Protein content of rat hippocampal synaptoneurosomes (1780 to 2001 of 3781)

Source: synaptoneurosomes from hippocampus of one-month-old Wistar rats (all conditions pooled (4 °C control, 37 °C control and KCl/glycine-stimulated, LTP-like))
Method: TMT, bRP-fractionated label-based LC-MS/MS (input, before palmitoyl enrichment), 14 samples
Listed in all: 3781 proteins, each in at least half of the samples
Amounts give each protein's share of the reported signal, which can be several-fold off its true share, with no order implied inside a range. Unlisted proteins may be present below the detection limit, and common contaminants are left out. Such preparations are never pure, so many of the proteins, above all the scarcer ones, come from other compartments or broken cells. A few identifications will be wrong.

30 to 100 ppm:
Gene name	Protein	Annotated in
A0A0G2JZD1		
A0A0G2K763		
A0A0G2K8Q8		
Abce1	ATP binding cassette subfamily E member 1	
Abhd17b	Alpha/beta hydrolase domain-containing protein 17B	cell membrane and recycling endosome membrane
Ablim2	Actin-binding LIM protein 2	cytoplasm
Acot1	Acyl-coenzyme A thioesterase 1	cytoplasm and cytosol
Acot8	Acyl-coenzyme A thioesterase 8	peroxisome
Adgrb1	Adhesion G protein-coupled receptor B1	cell membrane and cell projection
Adpgk	ADP-dependent glucokinase	
Agps	Alkyldihydroxyacetonephosphate synthase, peroxisomal	peroxisome
Aifm3	Apoptosis-inducing factor 3	
Alyref	Aly/REF export factor	
Ank1	Ankyrin 1	
Ankfy1	Rabankyrin-5	
Anp32a	Acidic leucine-rich nuclear phosphoprotein 32 family member A	nucleus and cytoplasm
Aplp1	Amyloid beta precursor like protein 1	
Arf4	ADP-ribosylation factor 4	Golgi and membrane
Arhgap32	Rho GTPase activating protein 32	
Arl2	ADP-ribosylation factor-like protein 2	mitochondrion and cytoplasm
Arrb1	Beta-arrestin-1	cytoplasm and nucleus
Atl2	Atlastin GTPase 2	
Atp6ap2	Renin receptor	endoplasmic reticulum and lysosome
Atp6v0c	V-type proton ATPase 16 kDa proteolipid subunit c	cytoplasmic vesicle and clathrin-coated vesicle membrane
Atp6v1g1	V-type proton ATPase subunit G	
Atrn	Attractin	cell membrane and secreted
Avl9	AVL9 cell migration associated	
Bcl2l13	Bcl2-like 13	
Brsk2	Serine/threonine-protein kinase BRSK2	cytoplasm and cytoskeleton
Ca4	Carbonic anhydrase 4	cell membrane
Cacna1b	Voltage-dependent N-type calcium channel subunit alpha-1B	membrane
Camkk1	Calcium/calmodulin-dependent protein kinase kinase 1	cytoplasm and nucleus
Camlg	Guided entry of tail-anchored proteins factor CAMLG	endoplasmic reticulum
Capn5	Calpain-5	
Ccdc6	Coiled-coil domain containing 6	
Ccdc93	Coiled-coil domain-containing protein 93	early endosome
Cd38	ADP-ribosyl cyclase/cyclic ADP-ribose hydrolase 1	cell membrane
Cdh9	Cadherin 9	
Cfl2	Cofilin 2	
Chid1	Chitinase domain-containing protein 1	secreted and lysosome
Chmp2a		
Ciapin1	Anamorsin	cytoplasm and nucleus
Clasp1	Cytoplasmic linker associated protein 1	
Cplx2	Complexin-2	cytoplasm and cytosol
Cpne2	Copine-2	
Cr1l	Complement component receptor 1-like protein	membrane
Cryzl1	Crystallin zeta like 1	
Cspg4	Chondroitin sulfate proteoglycan 4	cell membrane and apical cell membrane
Ctsb	Cathepsin B	lysosome and melanosome
Ddx6	Probable ATP-dependent RNA helicase DDX6	
Dgkq	Diacylglycerol kinase theta	cytoplasm and cytosol
Dnaja4	DnaJ (Hsp40) homolog, subfamily A, member 4	
Dpm1	Dolichol-phosphate mannosyltransferase subunit 1	
Ecsit	Evolutionarily conserved signaling intermediate in Toll pathway, mitochondrial	cytoplasm and nucleus
Eef1b2	Elongation factor 1-beta	
Eftud2	116 kDa U5 small nuclear ribonucleoprotein component	
Eif3i	Eukaryotic translation initiation factor 3 subunit I	cytoplasm
Endod1	Endonuclease domain containing 1	
Epm2aip1	EPM2A interacting protein 1	
Eps8	Epidermal growth factor receptor kinase substrate 8	synapse and synaptosome
Erlec1	Endoplasmic reticulum lectin	
Esyt2	Extended synaptotagmin-2	
Etfb	Electron transfer flavoprotein subunit beta	mitochondrion
Exoc1	Exocyst complex component 1	
Fahd1	Oxaloacetate tautomerase FAHD1, mitochondrial	mitochondrion and cytoplasm
Fbxo41	F-box protein 41	
Fbxo6	F-box only protein 6	cytoplasm
Fmr1	Fragile X messenger ribonucleoprotein 1	nucleus and nucleolus
Fundc2	FUN14 domain-containing protein 2	
Gabra4	Gamma-aminobutyric acid receptor subunit alpha-4	cell membrane and postsynaptic cell membrane
Gabra5	Gamma-aminobutyric acid receptor subunit alpha-5	postsynaptic cell membrane and cell membrane
Gcsh	Glycine cleavage system H protein, mitochondrial	mitochondrion
Gfus	GDP-L-fucose synthase	
Gla	Alpha-galactosidase	
Gng2	Guanine nucleotide-binding protein subunit gamma	
Gng3	Guanine nucleotide-binding protein subunit gamma	
Gng7	Guanine nucleotide-binding protein G(I)/G(S)/G(O) subunit gamma-7	cell membrane
Golga3	Golgin A3	
Grb2	Growth factor receptor-bound protein 2	nucleus and cytoplasm
H1-0	Histone H1.0	nucleus and chromosome
Hcn2	Potassium/sodium hyperpolarization-activated cyclic nucleotide-gated channel 2	cell membrane
Hectd4		
Hint2	Histidine triad nucleotide binding protein 2	
Hsdl2	Hydroxysteroid dehydrogenase-like protein 2	peroxisome and mitochondrion
Htra2	Serine protease HTRA2, mitochondrial	
Iars1	Isoleucine--tRNA ligase, cytoplasmic	
Iglon5	IgLON family member 5	
Ildr2	Immunoglobulin-like domain containing receptor 2	
Inpp4a	Inositol polyphosphate-4-phosphatase type I A	early endosome membrane and recycling endosome membrane
Ipo9	Importin 9	
Iqsec3	IQ motif and SEC7 domain-containing protein 3	cytoplasm and postsynaptic density
Islr2	Immunoglobulin superfamily containing leucine-rich repeat protein 2	
Kbtbd11	Kelch repeat and BTB domain containing 11	
Kcna4	Potassium voltage-gated channel subfamily A member 4	cell membrane and cell projection
Kidins220	Kinase D-interacting substrate of 220 kDa	membrane and late endosome
Kif13b	Kinesin-like protein	
Kif21b	Kinesin-like protein KIF21B	cytoplasm and cytoskeleton
Kif3b	Kinesin-like protein	
Lamtor1	Ragulator complex protein LAMTOR1	lysosome and late endosome membrane
Lclat1	Lysocardiolipin acyltransferase 1	
Lcp1	Lymphocyte cytosolic protein 1	
Lman1	Protein ERGIC-53	endoplasmic reticulum and Golgi
Lta4h	Leukotriene A-4 hydrolase	cytoplasm
Map2k6	mitogen-activated protein kinase kinase	
Mark2	Serine/threonine-protein kinase MARK2	cell membrane and lateral cell membrane
Mib1	E3 ubiquitin-protein ligase MIB1	
Mpc1	Mitochondrial pyruvate carrier 1	mitochondrion
Mprip	Myosin phosphatase Rho-interacting protein	cytoplasm and cytoskeleton
Mrpl15	Mitochondrial ribosomal protein L15	
Mrpl39	Large ribosomal subunit protein mL39	
Mrpl41	Large ribosomal subunit protein mL41	mitochondrion
Mrps5	Small ribosomal subunit protein uS5m	
Mrps7	Small ribosomal subunit protein uS7m	mitochondrion
Mtdh	Protein LYRIC	endoplasmic reticulum and nucleus
Mtfr1l	Mitochondrial fission regulator 1-like	mitochondrion
Mtmr2	Phosphatidylinositol-3,5-bisphosphate 3-phosphatase MTMR2	
Mybbp1a	Myb-binding protein 1A	nucleus and nucleolus
Nadk2	NAD kinase 2, mitochondrial	mitochondrion
Ndufs5	NADH dehydrogenase [ubiquinone] iron-sulfur protein 5	
Nedd8	Ubiquitin-like protein NEDD8	nucleus
Nfs1	Cysteine desulfurase	mitochondrion and cytoplasm
Ngef	Ephexin-1	cytoplasm and membrane
Nploc4	Nuclear protein localization protein 4 homolog	
Nsdhl	Sterol-4-alpha-carboxylate 3-dehydrogenase, decarboxylating	endoplasmic reticulum and lipid droplet
Nt5c3a	5-nucleotidase	
Nudt11	Diphosphoinositol polyphosphate phosphohydrolase 3-alpha	
Pcbd2	Thioredoxin domain containing 15	
Pcdh7		
Pcsk1n	ProSAAS	secreted and Golgi
Pfdn4	Prefoldin subunit 4	
Pithd1		
Pkp4	Plakophilin 4	
Plcg1	1-phosphatidylinositol 4,5-bisphosphate phosphodiesterase gamma-1	cell projection and lamellipodium
Plpbp	Pyridoxal phosphate homeostasis protein	
Plxna2	Plexin-A2	
Polr2b	DNA-directed RNA polymerase	
Pon2	Serum paraoxonase/arylesterase 2	membrane
Ppif	Peptidyl-prolyl cis-trans isomerase F, mitochondrial	mitochondrion
Ppm1f	Protein phosphatase 1F	
Ppp1cc	Serine/threonine-protein phosphatase PP1-gamma catalytic subunit	cytoplasm and nucleus
Ppt1	Palmitoyl-protein thioesterase 1	lysosome and secreted
Preb	Guanine nucleotide-exchange factor SEC12	endoplasmic reticulum and nucleus
Prepl	Prolyl endopeptidase-like	cytoplasm and cytosol
Prkag2	Protein kinase AMP-activated non-catalytic subunit gamma 2	
Prodh	Proline dehydrogenase	
Prrt2	Proline-rich transmembrane protein 2	cell membrane and presynaptic cell membrane
Psmb7	Proteasome subunit beta type-7	cytoplasm and nucleus
Psmd7	Proteasome 26S subunit, non-ATPase 7	
Ptprg	Protein-tyrosine-phosphatase	
Ptprj	Protein-tyrosine-phosphatase	
Ptprn2	Receptor-type tyrosine-protein phosphatase N2	cytoplasmic vesicle and secretory vesicle membrane
Rab31	Ras-related protein Rab-31	early endosome and Golgi
Rab3d	GTP-binding protein Rab-3D	cell membrane
Rab4b	Ras-related protein Rab-4B	cell membrane and early endosome membrane
Rabep1	Rab GTPase-binding effector protein 1	cytoplasm and early endosome
Rabl6	RAB, member RAS oncogene family-like 6	
Rasgrf2	Ras-specific guanine nucleotide-releasing factor 2	cytoplasm and cell membrane
Rdh11	NADP-retinol dehydrogenase	
Rhot1	Mitochondrial Rho GTPase	mitochondrion
Ripor2/Ftl1	Rho family-interacting cell polarization regulator 2	cytoplasm and cytoskeleton
Rmdn3	Regulator of microtubule dynamics protein 3	mitochondrion and cytoplasm
Robo1	Roundabout homolog 1	cell membrane and cell projection
Rpl11	Large ribosomal subunit protein uL5	nucleus and nucleolus
Rpl12	Large ribosomal subunit protein uL11	cytoplasm
Rpl32	Large ribosomal subunit protein eL32	cytoplasm
Rpl34	Large ribosomal subunit protein eL34	cytoplasm and cytosol
Rpl35	Large ribosomal subunit protein uL29	cytoplasm
Rps15a	Small ribosomal subunit protein uS8	cytoplasm and nucleus
Rptor	Regulatory associated protein of MTOR, complex 1	
S100a13		
S100a16		
S100b	Protein S100-B	cytoplasm and nucleus
Sars2	Serine--tRNA ligase, mitochondrial	
Scfd1	Sec1 family domain-containing protein 1	cytoplasm and endoplasmic reticulum
Scn1b	Sodium channel regulatory subunit beta-1	cell membrane and perikaryon
Sco1		
Sec23a	Protein transport protein SEC23	
Sec31a	Protein transport protein Sec31A	cytoplasm and cytoplasmic vesicle
Sema7a	Semaphorin-7A	
Serpinb6		
Sf3a1	Splicing factor 3A subunit 1	
Sh3bgrl3	SH3 domain-binding glutamic acid-rich-like protein 3	cytoplasm and cytosol
Shisa7	Shisa family member 7	
Shtn1	Shootin-1	perikaryon and cell projection
Slc15a2	Solute carrier family 15 member 2	apical cell membrane and cytoplasmic vesicle
Slc1a1	Excitatory amino acid transporter 3	cell membrane and apical cell membrane
Slc25a18	Mitochondrial glutamate carrier 2	mitochondrion
Slc30a1	Proton-coupled zinc antiporter SLC30A1	cell membrane and basolateral cell membrane
Slc30a3	Probable proton-coupled zinc antiporter SLC30A3	cytoplasmic vesicle and secretory vesicle
Slc38a3	Sodium-coupled neutral amino acid transporter 3	cell membrane and basolateral cell membrane
Snap29	Synaptosomal-associated protein 29	cytoplasm and Golgi
Snrnp40	U5 small nuclear ribonucleoprotein 40 kDa protein	
Sntb1	Beta-1-syntrophin	
Spryd4	SPRY domain-containing protein 4	
Srsf2	Serine/arginine-rich splicing factor 2	nucleus
Ssb	Lupus La protein homolog	nucleus
Stim1	Stromal interaction molecule 1	cell membrane and endoplasmic reticulum
Stmn3	Stathmin-3	Golgi and cell projection
Stt3b	Dolichyl-diphosphooligosaccharide--protein glycosyltransferase subunit STT3B	
Sub1	Activated RNA polymerase II transcriptional coactivator p15	nucleus
Sult4a1	Sulfotransferase 4A1	cytoplasm
Syt5	Synaptotagmin-5	cytoplasmic vesicle and secretory vesicle
Tardbp		
Tars2	Threonine--tRNA ligase, mitochondrial	mitochondrion
Tbc1d24	TBC1 domain family member 24	
Tbcd	Tubulin-specific chaperone D	
Tcp11l1	T-complex 11 like 1	
Thrap3	Thyroid hormone receptor-associated protein 3	nucleus and nucleoplasm
Thsd7a	Thrombospondin type-1 domain-containing protein 7A	
Timm50	Mitochondrial import inner membrane translocase subunit TIM50	
Timm8a	Mitochondrial import inner membrane translocase subunit Tim8 A	mitochondrion
Tnks1bp1	Tankyrase 1 binding protein 1	
Tom1	Target of myb1 homolog (Chicken)	
Tsn	Translin	
Tsnax	Translin-associated protein X	cytoplasm and perinuclear region
Tusc3	Tumor suppressor candidate 3	
Uba3	NEDD8-activating enzyme E1 catalytic subunit	
Ube2v1	Ubiquitin conjugating enzyme E2 V1	
Ufd1	Ubiquitin recognition factor in ER-associated degradation protein 1	nucleus and cytoplasm
Uqcc1	Ubiquinol-cytochrome c reductase complex assembly factor 1	
Wdfy3	WD repeat and FYVE domain-containing protein 3	
Wdr44	WD repeat-containing protein 44	cytoplasm and cytosol